# Proline rich 36 (Prr36), Rattus norvegicus

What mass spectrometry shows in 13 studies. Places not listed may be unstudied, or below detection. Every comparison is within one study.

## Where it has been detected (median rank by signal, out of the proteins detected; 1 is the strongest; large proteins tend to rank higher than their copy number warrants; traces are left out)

- frontal cortex — rank 2300 of 6700 (1 study)
- medial amygdala — rank 2000 of 4500 (1 study)
- cortical neurons — rank 1900 of 3300 (2 studies, 1300 to 2500)
- nucleus accumbens — rank 2700 of 5900 (2 studies)
- cerebellum molecular layer — rank 2700 of 5100 (1 study)
- hippocampus — rank 2900 of 5600 (5 studies, 1600 to 3700)
- heart primordium — rank 3600 of 7200 (1 study)
- spinal cord — rank 4800 of 7100 (1 study)

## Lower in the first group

- cryoapplication spinal cord injury site vs intact (15 h) [spinal cord of adult Sprague-Dawley rats]: 1.8-fold (n=2)